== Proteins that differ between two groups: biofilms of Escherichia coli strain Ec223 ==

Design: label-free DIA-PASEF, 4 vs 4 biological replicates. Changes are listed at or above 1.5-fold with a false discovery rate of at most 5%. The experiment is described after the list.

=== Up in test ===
ibpB (Small heat shock protein IbpB); 19×, 4/4 agree
citT (Citrate/succinate antiporter); 7.3×, 4/4 agree
tdcC (Threonine/serine transporter TdcC); 6.8×, 3/3 agree
ycfJ (Uncharacterized protein YcfJ); 6.7×, 3/3 agree
citE (Citrate lyase subunit beta); 4.1×, 4/4 agree
rpmH (Large ribosomal subunit protein bL34); 3.7×, 4/4 agree
chaA (Sodium-potassium/proton antiporter ChaA); 3.6×, 4/4 agree
tatE (Sec-independent protein translocase protein TatE); 3.2×, 4/4 agree
fcl (GDP-L-fucose synthase); 3.1×, 4/4 agree
ybhA (Pyridoxal phosphate phosphatase YbhA); 3.1×, 4/4 agree
tdcD (Propionate kinase); 3×, 4/4 agree
sbmA (Peptide antibiotic transporter SbmA); 2.9×, 4/4 agree
nmpC (Putative outer membrane porin protein NmpC); 2.8×, 4/4 agree
malX (PTS system maltose-specific EIICB component); 2.8×, 3/3 agree
yrfG (GMP/IMP nucleotidase YrfG); 2.7×, 4/4 agree
ygaC (Uncharacterized protein YgaC); 2.6×, 4/4 agree
citX (Apo-citrate lyase phosphoribosyl-dephospho-CoA transferase); 2.6×, 3/3 agree
yqeF (Probable acetyl-CoA acetyltransferase); 2.6×, 3/3 agree
tcyP (L-cystine transporter TcyP); 2.5×, 4/4 agree
tnaB (Low affinity tryptophan permease); 2.5×, 3/3 agree
dctA (Aerobic C4-dicarboxylate transport protein); 2.4×, 4/4 agree
nfsB (Oxygen-insensitive NAD(P)H nitroreductase); 2.4×, 4/4 agree
ycfS (Probable L,D-transpeptidase YcfS); 2.3×, 4/4 agree
ybbP (Uncharacterized ABC transporter permease YbbP); 2.3×, 3/3 agree
dgcZ (Diguanylate cyclase DgcZ); 2.3×, 3/3 agree
murJ (Lipid II flippase MurJ); 2.3×, 4/4 agree
lysP (Lysine-specific permease LysP); 2.3×, 4/4 agree
dpiA (Transcriptional regulatory protein DpiA); 2.2×, 4/4 agree
dtpA (Dipeptide and tripeptide permease A); 2.2×, 4/4 agree
hybC (Hydrogenase-2 large chain); 2.1×, 4/4 agree
ybjX (Uncharacterized protein YbjX); 2.1×, 4/4 agree
degP (Periplasmic serine endoprotease DegP); 2.1×, 4/4 agree
lamB (Maltoporin); 2×, 4/4 agree
pstB (Phosphate import ATP-binding protein PstB); 2×, 4/4 agree
hslJ (Heat shock protein HslJ); 2×, 4/4 agree
gcvP (Glycine dehydrogenase (decarboxylating)); 1.9×, 4/4 agree
emrA (Multidrug export protein EmrA); 1.8×, 4/4 agree
rsxC (Ion-translocating oxidoreductase complex subunit C); 1.8×, 3/3 agree
prpC (2-methylcitrate synthase); 1.8×, 4/4 agree
sohB (Probable protease SohB); 1.7×, 4/4 agree
ompC (Outer membrane porin C); 1.7×, 4/4 agree
mrcB (Penicillin-binding protein 1B); 1.5×, 4/4 agree

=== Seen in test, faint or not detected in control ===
manB (Phosphomannomutase); 4/4 replicates
uhpT (Hexose-6-phosphate:phosphate antiporter); 4/4 replicates
manC (Mannose-1-phosphate guanylyltransferase); 4/4 replicates

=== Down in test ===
flgK (Flagellar hook-associated protein 1); 5.2×, 4/4 agree
csgD (CsgBAC operon transcriptional regulatory protein); 2.8×, 4/4 agree
ydcH (Uncharacterized protein YdcH); 2.7×, 4/4 agree
phoH (Protein PhoH); 2.7×, 3/3 agree
nrdF (Ribonucleoside-diphosphate reductase 2 subunit beta); 2.7×, 3/3 agree
yqjH (NADPH-dependent ferric-chelate reductase); 2.5×, 4/4 agree
yccT (UPF0319 protein YccT); 2.5×, 4/4 agree
yccJ (Uncharacterized protein YccJ); 2.5×, 3/3 agree
chaB (Putative cation transport regulator ChaB); 2.4×, 4/4 agree
rpoS (RNA polymerase sigma factor RpoS); 2.2×, 4/4 agree
yjdN (Protein YjdN); 2.2×, 4/4 agree
flgE (Flagellar hook protein FlgE); 2.2×, 3/3 agree
osmC (Peroxiredoxin OsmC); 2.1×, 4/4 agree
yedP (Mannosyl-3-phosphoglycerate phosphatase); 2.1×, 4/4 agree
astC (Succinylornithine transaminase); 2×, 4/4 agree
astD (N-succinylglutamate 5-semialdehyde dehydrogenase); 2×, 4/4 agree
def (Peptide deformylase); 2×, 4/4 agree
ais (Lipopolysaccharide core heptose(II)-phosphate phosphatase); 2×, 3/3 agree
acs (Acetyl-coenzyme A synthetase); 2×, 4/4 agree
ybcK (Uncharacterized protein YbcK); 2×, 4/4 agree
yhcO (Uncharacterized protein YhcO); 1.9×, 3/3 agree
csdE (Sulfur acceptor protein CsdE); 1.9×, 3/3 agree
yajO (1-deoxyxylulose-5-phosphate synthase YajO); 1.9×, 4/4 agree
fruB (Multiphosphoryl transfer protein); 1.8×, 4/4 agree
fic (Probable protein adenylyltransferase Fic); 1.8×, 4/4 agree
dkgA (Methylglyoxal reductase DkgA); 1.8×, 4/4 agree
mcbR (HTH-type transcriptional regulator McbR); 1.8×, 3/3 agree
ycjG (L-Ala-D/L-Glu epimerase); 1.8×, 4/4 agree
ynhG (Probable L,D-transpeptidase YnhG); 1.8×, 4/4 agree
deoA (Thymidine phosphorylase); 1.8×, 4/4 agree
uxaC (Uronate isomerase); 1.7×, 4/4 agree
mtlD (Mannitol-1-phosphate 5-dehydrogenase); 1.7×, 4/4 agree
curA (NADPH-dependent curcumin reductase); 1.7×, 4/4 agree
csgB (Minor curlin subunit); 1.7×, 4/4 agree
dcyD (D-cysteine desulfhydrase); 1.7×, 4/4 agree
purD (Phosphoribosylamine--glycine ligase); 1.6×, 4/4 agree
pdxI (Pyridoxine 4-dehydrogenase); 1.6×, 4/4 agree
nadE (NH(3)-dependent NAD(+) synthetase); 1.6×, 4/4 agree

The comparison: TMN vs water control. Biofilms of Escherichia coli isolate Ec223 were grown for 72 h and then exposed for 24 h at 20 °C either to TMN at its minimal inhibitory concentration or to a mock treatment. TMN, N-(3-aminopropyl)-N-dodecylpropane-1,3-diamine, is a cationic amphiphilic disinfectant that acts on bacterial membranes. Whole cells were harvested from the biofilms.

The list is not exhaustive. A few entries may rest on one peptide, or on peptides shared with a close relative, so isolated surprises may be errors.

TMN raises the small heat shock chaperone IbpB and the colanic acid precursor enzymes Fcl, ManB and ManC. The curli regulator CsgD, minor curlin CsgB, the stationary-phase sigma factor RpoS and the flagellar hook proteins FlgK and FlgE fall. Citrate fermentation proteins CitT, CitE and CitX also rise.